HBS1L, HBS1-like protein, Homo sapiens (entries 1 to 256 of 768)

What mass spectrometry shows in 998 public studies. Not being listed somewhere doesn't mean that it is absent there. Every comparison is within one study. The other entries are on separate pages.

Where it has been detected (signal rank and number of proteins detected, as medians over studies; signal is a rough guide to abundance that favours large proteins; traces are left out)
* placenta barrier model  no. 150 of 7000 (1 study)
* UT-7 cells  no. 420 of 5900 (1 study)
* MRC-5 cells (Homo sapiens with Simian adenovirus Y25 with Severe acute respiratory syndrome coronavirus 2)  no. 630 of 5900 (1 study)
* HFFF2 cells (Homo sapiens with Human betaherpesvirus 5)  no. 710 of 6800 (1 study)
* SK-MEL-239 cells  no. 590 of 4700 (1 study)
* bone marrow plasma cells  no. 690 of 5900 (1 study)
* ovarian clear cell carcinoma cells  no. 720 of 6100 (1 study)
* D283 Med cells  no. 940 of 9600 (1 study)
* SET-2 cells  no. 760 of 5900 (1 study)
* TIG-3 cells  no. 810 of 6700 (1 study)
* THP-1 macrophages (Homo sapiens with Vaccinia virus)  no. 850 of 7200 (1 study)
* U1 cells (Homo sapiens with Human immunodeficiency virus 1)  no. 800 of 6400 (1 study)
* hematopoietic stem cells  no. 600 of 3500 (1 study)
* NCI-H1568 cells  no. 870 of 7200 (1 study)
* HFFF2 cells  no. 850 of 6700 (1 study)
* bone marrow-derived mesenchymal stromal cells  no. 270 of 650 (1 study)
* mesangial cells  no. 870 of 6800 (1 study)
* KM12L4a cells  no. 800 of 5600 (1 study)
* GP2d cells  no. 860 of 6200 (1 study)
* SK-MEL-28 cells  no. 1100 of 11000 (1 study)
* MDA-MB-468 cells  no. 820 of 5600 (5 studies, 760 to 1900)
* osteoblasts  no. 950 of 7100 (1 study)
* stem cell-derived cerebral organoids  no. 840 of 5600 (1 study)
* GSC456 glioblastoma stem cells  no. 950 of 7000 (1 study)
* MM6 cells  no. 880 of 5900 (1 study)
* NCI-H929 cells  no. 1100 of 8500 (1 study)
* Patu-T cells  no. 620 of 2800 (1 study)
* 293T cells (Homo sapiens with Severe acute respiratory syndrome coronavirus 2)  no. 1000 of 7600 (1 study)
* HFFF-TERT fibroblasts  no. 990 of 6900 (2 studies, 760 to 1200)
* osteosarcoma cells  no. 1000 of 7100 (1 study)
* RC-K8 cells  no. 1100 of 7800 (1 study)
* SaOS-2 cells  no. 1000 of 7000 (1 study)
* NALM-6 cells  no. 1100 of 8100 (1 study)
* MOLT-4 cells  no. 900 of 5600 (2 studies, 690 to 1100)
* bone marrow reticulocytes  no. 500 of 1700 (1 study)
* hTERT RPE-1 cells  no. 1000 of 7100 (3 studies, 680 to 2400)
* Mono-Mac-6 cells  no. 940 of 6000 (1 study)
* HFFF-TERT fibroblasts (Homo sapiens with Vaccinia virus)  no. 1000 of 6900 (2 studies, 780 to 1300)
* HEK293 Flp-In cells  no. 1100 of 8400 (1 study)
* HFFF-TERT fibroblasts (Homo sapiens with human cytomegalovirus)  no. 940 of 5800 (1 study)
* OCI-Ly1 cells  no. 1100 of 7900 (1 study)
* fibroblasts (Homo sapiens with Murine respirovirus)  no. 1100 of 7300 (1 study)
* fibroblasts (Homo sapiens with human cytomegalovirus)  no. 1000 of 6600 (1 study)
* HFFF-TERT fibroblasts (Homo sapiens with Human betaherpesvirus 5)  no. 1100 of 7000 (2 studies, 1000 to 1100)
* HEL92.1.7 cells  no. 980 of 5800 (1 study)
* SNU-C5 cells (Homo sapiens with Escherichia coli)  no. 1300 of 9100 (1 study)
* SCC13 cells  no. 880 of 4400 (1 study)
* LNCaP AI cells  no. 1100 of 6700 (1 study)
* MRC-5 cells  no. 940 of 4700 (2 studies, 680 to 1200)
* SK-BR-3 cells  no. 1000 of 5600 (3 studies, 1000 to 2200)
* lung microvascular endothelial cells  no. 940 of 4600 (1 study)
* lymphoma cell lines  no. 1300 of 9100 (1 study)
* iPSC-derived neural cells  no. 1300 of 8300 (1 study)
* MDA-MB-231-LM2 cells  no. 1100 of 5600 (1 study)
* HL-60 cells  no. 1100 of 5500 (4 studies, 680 to 1700)
* mammary xenograft tumor (Homo sapiens with Mus musculus)  no. 1300 of 8100 (1 study)
* embryoid bodies  no. 1200 of 7200 (1 study)
* LM2 cells  no. 1200 of 7400 (1 study)
* SNU-C5 cells  no. 1300 of 8000 (1 study)
* fibroblasts (Homo sapiens with Human betaherpesvirus 5)  no. 1200 of 6900 (1 study)
* oocytes  no. 640 of 1900 (1 study)
* SW620 cells  no. 1200 of 6700 (4 studies, 980 to 2300)
* 293T cells  no. 1100 of 5400 (2 studies)
* CHME3 cells  no. 930 of 3800 (1 study)
* 1321N1 cells  no. 1600 of 11000 (1 study)
* KG-1a cells  no. 1200 of 6000 (1 study)
* right ventricle myocardium  no. 800 of 2600 (1 study)
* SNU-423 cells  no. 1300 of 6600 (1 study)
* cervical squamous cell carcinoma cells  no. 1300 of 6300 (1 study)
* pancreas  no. 1300 of 6200 (3 studies, 1000 to 4100)
* 1BR3-hTERT cells  no. 1400 of 7400 (1 study)
* mesenchymal stem cells  no. 1300 of 6300 (3 studies, 850 to 1600)
* KG-1 cells  no. 1300 of 6000 (1 study)
* BT-549 cells  no. 1200 of 5900 (4 studies, 820 to 2200)
* LS180 cells  no. 1700 of 11000 (1 study)
* Huh-7 Lunet cells  no. 850 of 2700 (1 study)
* AMO-1 cells  no. 1000 of 3900 (2 studies, 820 to 1200)
* 143B cells  no. 1100 of 4500 (1 study)
* SEM cells  no. 1500 of 8100 (1 study)
* A549-ACE2 cells (Homo sapiens with Severe acute respiratory syndrome coronavirus 2)  no. 1300 of 5700 (3 studies, 1100 to 2100)
* germinal vesicle oocytes  no. 1300 of 6000 (1 study)
* U937 cells  no. 1200 of 5400 (6 studies, 780 to 1800)
* PLB-985 cells  no. 1300 of 5900 (1 study)
* COR-L24 cells  no. 1600 of 8500 (1 study)
* PL-21 cells  no. 1300 of 5700 (1 study)
* kidney tubular epithelial cells  no. 1600 of 9200 (1 study)
* NCI-H660 cells  no. 1700 of 9500 (1 study)
* A549 cells (Homo sapiens with Simian adenovirus Y25 with Severe acute respiratory syndrome coronavirus 2)  no. 1400 of 6400 (1 study)
* A549-ACE2 cells  no. 1300 of 5700 (3 studies, 1300 to 2100)
* K562 cells  no. 1300 of 5900 (23 studies, middle half 770 to 1900)
* ERα-CALUX cells  no. 1200 of 4700 (1 study)
* Hep3B2.1-7 cells  no. 1400 of 6600 (1 study)
* KMS-34 cells  no. 1200 of 4700 (1 study)
* A673 cells  no. 1400 of 5900 (2 studies, 870 to 1900)
* foreskin fibroblasts  no. 1200 of 4900 (2 studies, 1000 to 1500)
* bone marrow mesenchymal stem cells  no. 1300 of 5500 (2 studies, 950 to 1700)
* JJN-3 cells  no. 1600 of 8400 (1 study)
* testis  no. 1300 of 5700 (1 study)
* iPSC-derived astrocytes (Homo sapiens with JC polyomavirus)  no. 1600 of 7600 (1 study)
* pleura  no. 1300 of 5500 (1 study)
* SeAx cells  no. 1100 of 3500 (1 study)
* KBM-7 cells  no. 1600 of 7500 (1 study)
* RKO cells  no. 1400 of 5600 (8 studies, middle half 1200 to 1400)
* A549-hACE2 cells (Homo sapiens with Severe acute respiratory syndrome coronavirus 2)  no. 1500 of 6700 (1 study)
* SKOV3-IP1 cells  no. 1400 of 6300 (1 study)
* U-87 MG cells  no. 1600 of 7900 (2 studies, 1100 to 2200)
* EOL-1 cells  no. 1400 of 5900 (1 study)
* SUM159PT cells  no. 1400 of 5600 (5 studies, 1000 to 2400)
* MOLM-13 cells  no. 1400 of 5800 (3 studies, 920 to 1900)
* Huh7 cells (Homo sapiens with MERS coronavirus)  no. 1500 of 6900 (1 study)
* Jurkat cells  no. 1500 of 6200 (17 studies, middle half 1400 to 1700)
* A1847 cells  no. 1200 of 4400 (1 study)
* TEX cells  no. 1500 of 6800 (1 study)
* HEK293T cells  no. 1400 of 5400 (43 studies, middle half 980 to 1900)
* NB4 cells  no. 1400 of 6000 (1 study)
* HCT-15 cells  no. 1400 of 5400 (1 study)
* H1299 cells  no. 1600 of 7300 (3 studies, 1500 to 2200)
* reticulocytes  no. 640 of 1200 (1 study)
* HaCaT cells  no. 1700 of 8400 (3 studies, 1700 to 3000)
* A549-hACE2 cells  no. 1600 of 6700 (1 study)
* T-ALL cells  no. 1300 of 4800 (2 studies, 1200 to 1400)
* RERF-LC-KJ cells  no. 1100 of 3300 (1 study)
* OCI-AML2 cells  no. 1400 of 5200 (2 studies, 1300 to 1500)
* cardiac organoids  no. 1600 of 6600 (1 study)
* WaGa cells (Homo sapiens with Merkel cell polyomavirus)  no. 1300 of 4200 (1 study)
* HCT116 cells  no. 1400 of 5400 (32 studies, middle half 1300 to 2000)
* OVCAR-8 cells  no. 1600 of 6300 (2 studies, 1000 to 2100)
* MEG-01 cells  no. 1700 of 7300 (2 studies, 1300 to 2000)
* OPM-2 cells  no. 1800 of 8100 (1 study)
* endothelial cells  no. 1300 of 4300 (1 study)
* WM239A cells  no. 1700 of 7200 (1 study)
* MIA PaCa-2 cells  no. 1500 of 6100 (9 studies, middle half 1100 to 2000)
* dental pulp stem cells  no. 1300 of 4400 (1 study)
* luminal progenitor cells  no. 1500 of 5800 (1 study)
* tumor  no. 1600 of 6200 (1 study)
* cultured cancer cells  no. 1800 of 8300 (1 study)
* embryonic stem cells  no. 1700 of 7200 (5 studies, 650 to 2100)
* NB1 cells  no. 1800 of 8300 (2 studies, 1300 to 2400)
* P12-ICHIKAWA cells  no. 1200 of 3300 (1 study)
* CCRF-CEM cells  no. 1200 of 3600 (1 study)
* THP-1 cells (Homo sapiens with Semliki Forest virus)  no. 1400 of 4900 (1 study)
* cultured adipocytes  no. 1600 of 6000 (1 study)
* ML-2 cells  no. 1600 of 5800 (1 study)
* valve interstitial cells  no. 1800 of 7600 (1 study)
* dermal microvascular endothelial cells  no. 1700 of 6700 (2 studies, 920 to 2400)
* HBEC3-KT cells  no. 1400 of 4600 (1 study)
* MM.1S cells  no. 1500 of 5600 (8 studies, middle half 1300 to 1800)
* iPSC-derived retinal pigment epithelium  no. 1800 of 7600 (1 study)
* mature monocyte-derived dendritic cells  no. 1300 of 3800 (1 study)
* giant cell tumor of bone cells  no. 1700 of 7000 (1 study)
* prostate tumor orthograft (Homo sapiens with Mus musculus)  no. 1100 of 3000 (1 study)
* HMy2.C1R cells  no. 1800 of 7700 (1 study)
* Kasumi-1 cells  no. 1400 of 4500 (3 studies, 1300 to 1500)
* soleus muscle  no. 1400 of 4700 (2 studies, 840 to 2000)
* A-498 cells  no. 1800 of 7400 (1 study)
* bone marrow mesenchymal stromal cells  no. 1600 of 5800 (1 study)
* Flp-In 293 cells  no. 1800 of 7700 (1 study)
* prefrontal cortex  no. 1900 of 8500 (1 study)
* Ramos cells  no. 1600 of 5500 (4 studies, 780 to 1900)
* muscle-tendon tissue  no. 1100 of 3000 (1 study)
* cancer-associated fibroblasts  no. 1700 of 6700 (2 studies, 1600 to 1900)
* WPMY-1 cells  no. 1200 of 3100 (1 study)
* RS4;11 cells  no. 1600 of 5800 (1 study)
* hESC-derived organoids  no. 1800 of 7200 (1 study)
* lens  no. 660 of 980 (1 study)
* lentoid bodies  no. 2000 of 8700 (1 study)
* iPSC-derived neuronal cells  no. 1800 of 7600 (1 study)
* 2-cell embryo  no. 1700 of 6100 (1 study)
* PeTa cells  no. 1300 of 3700 (1 study)
* imBMEP-A cells  no. 1300 of 3500 (1 study)
* pericytes  no. 1700 of 6500 (1 study)
* HT-1080 cells  no. 1500 of 5000 (5 studies, 1300 to 3200)
* Ishikawa cells  no. 1600 of 5400 (2 studies, 1200 to 1900)
* bladder cancer cell lines  no. 1500 of 4900 (1 study)
* SKM-1 cells  no. 1700 of 6000 (1 study)
* HUVEC-CS cells  no. 1700 of 5900 (1 study)
* Hs 578T cells  no. 1600 of 5600 (2 studies, 1200 to 2000)
* synovial fibroblasts  no. 1700 of 6000 (1 study)
* iPSC-derived midbrain progenitor cells  no. 1800 of 6700 (1 study)
* mature monocyte-derived dendritic cells (Homo sapiens with human herpesvirus 1)  no. 1300 of 3800 (1 study)
* HEK293 cells  no. 1700 of 6000 (47 studies, middle half 1300 to 2200)
* BLM cells  no. 1900 of 7700 (1 study)
* NCI-H1975 cells  no. 1900 of 7900 (1 study)
* iPS cells  no. 1300 of 3800 (4 studies, 1300 to 2200)
* monocyte-derived mature dendritic cells  no. 1400 of 3900 (1 study)
* KARPAS-45 cells  no. 1300 of 3400 (1 study)
* UM-UC-3 cells  no. 1400 of 4100 (2 studies, 1200 to 1600)
* trophectoderm-like cells  no. 2000 of 8600 (1 study)
* monocyte-derived mature dendritic cells (Homo sapiens with Human alphaherpesvirus 1)  no. 1400 of 3900 (1 study)
* synovial membrane  no. 1800 of 7000 (1 study)
* neuroblastoma cells  no. 1400 of 3800 (1 study)
* mature monocyte-derived dendritic cells (Homo sapiens with human herpesvirus 2)  no. 1400 of 3800 (1 study)
* HPNE cells  no. 1600 of 4900 (1 study)
* SUP-T1 cells  no. 1200 of 3100 (1 study)
* HCCLM3 cells  no. 1700 of 5800 (1 study)
* induced pluripotent stem cells  no. 1900 of 7300 (17 studies, middle half 1700 to 2600)
* MD55A3 cells  no. 1900 of 7700 (1 study)
* SK-N-BE(2) cells  no. 1800 of 6600 (2 studies, 1600 to 2000)
* TT cells  no. 2000 of 8100 (1 study)
* MFM223 and MDA-MB-231 cells  no. 1900 of 6900 (1 study)
* HPB-ALL cells  no. 1300 of 3200 (1 study)
* monocyte-derived mature dendritic cells (Homo sapiens with Human alphaherpesvirus 2)  no. 1400 of 3900 (1 study)
* PEER cells  no. 1300 of 3400 (1 study)
* blood  no. 1300 of 3400 (1 study)
* HAP1 cells  no. 1900 of 7000 (12 studies, middle half 1500 to 2200)
* activated CD4+ T cells  no. 1300 of 3400 (1 study)
* SU.86.86 cells  no. 2000 of 7900 (1 study)
* OCI-AML5 cells  no. 1700 of 5900 (1 study)
* urothelial cells  no. 2000 of 7500 (1 study)
* induced neurons  no. 1900 of 6700 (4 studies, 1100 to 2300)
* HEK293T cells (Homo sapiens with Severe acute respiratory syndrome coronavirus 2)  no. 1700 of 5200 (1 study)
* cortical organoids  no. 1600 of 4900 (4 studies, 1500 to 2900)
* SW480 cells  no. 1900 of 6900 (7 studies, 820 to 3500)
* K029A cells  no. 1900 of 6600 (1 study)
* pericytes (Homo sapiens with Human immunodeficiency virus 1 with Severe acute respiratory syndrome coronavirus 2)  no. 1900 of 6500 (1 study)
* HaCaT cells (Homo sapiens with Human alphaherpesvirus 1)  no. 1800 of 5800 (1 study)
* MAST109 cells  no. 2200 of 8700 (1 study)
* BJ-5ta cells  no. 1900 of 6400 (1 study)
* lymphoblastoid cells  no. 1400 of 3600 (2 studies, 1300 to 1500)
* T47D cells  no. 1600 of 4800 (7 studies, 1200 to 2400)
* low-grade serous ovarian cancer cells  no. 1400 of 3400 (1 study)
* LX-2 cells  no. 2000 of 7300 (2 studies, 1800 to 2200)
* SW1990 cells  no. 2000 of 7000 (1 study)
* bone marrow mesenchymal progenitor cells  no. 1400 of 3500 (1 study)
* THP-1 cells  no. 1600 of 4800 (17 studies, middle half 1300 to 2100)
* cholangiocytes  no. 2000 of 7500 (1 study)
* CD34+ hematopoietic stem/progenitor cells  no. 2000 of 7000 (1 study)
* cartilage chondrocytes  no. 1300 of 3100 (1 study)
* SU-DIPGXIII cells  no. 1200 of 2600 (1 study)
* PC-3 and PC-3M cells  no. 1200 of 2600 (1 study)
* skeletal muscle myotubes  no. 1400 of 3400 (2 studies, 1100 to 1700)
* Ewing sarcoma cells  no. 2000 of 7300 (1 study)
* SIG-M5 cells  no. 1800 of 5800 (1 study)
* SD-1 cells  no. 1800 of 5700 (1 study)
* N/TERT keratinocytes  no. 1600 of 4700 (1 study)
* HK-2 cells (Homo sapiens with Severe acute respiratory syndrome coronavirus 2)  no. 1600 of 4300 (1 study)
* pericytes (Homo sapiens with Severe acute respiratory syndrome coronavirus 2)  no. 1900 of 6500 (1 study)
* liver spheroids  no. 1800 of 5900 (1 study)
* naive pluripotent stem cells  no. 1600 of 4300 (1 study)
* BT40 cells  no. 1600 of 4600 (1 study)
* HT-29 cells  no. 2000 of 7100 (6 studies, 280 to 2300)
* Merkel cell carcinoma xenograft tumor (Homo sapiens with Mus musculus)  no. 2500 of 11000 (1 study)
* retinal pigment epithelium  no. 2000 of 7100 (1 study)
* Huh7 cells (Homo sapiens with SARS coronavirus)  no. 1900 of 6500 (1 study)
* HFF-1 cells (Homo sapiens with Human betaherpesvirus 5)  no. 1700 of 5100 (1 study)
* renal proximal tubular epithelial cells  no. 2100 of 7500 (1 study)
* ALL-SIL cells  no. 1400 of 3300 (1 study)
* glioma stem cells  no. 2000 of 7000 (3 studies, 1900 to 2600)
* renal proximal tubular epithelial cells (Homo sapiens with BK polyomavirus)  no. 2100 of 7500 (1 study)
* umbilical vein endothelial cells  no. 1800 of 5600 (4 studies, 180 to 3100)
* MDA-MB-231 cells  no. 1800 of 5600 (24 studies, middle half 1500 to 2600)
* pancreatic neuroendocrine neoplasm  no. 2000 of 7000 (1 study)
* Huh7 cells (Homo sapiens with Severe acute respiratory syndrome coronavirus 2)  no. 1900 of 5900 (2 studies, 1400 to 2300)
* BT-20 cells  no. 1900 of 6000 (2 studies, 1600 to 2200)
* peripheral blood mononuclear cells  no. 1900 of 6300 (3 studies, 1700 to 3100)
* Flp-In T-REx 293 cells  no. 2200 of 8300 (1 study)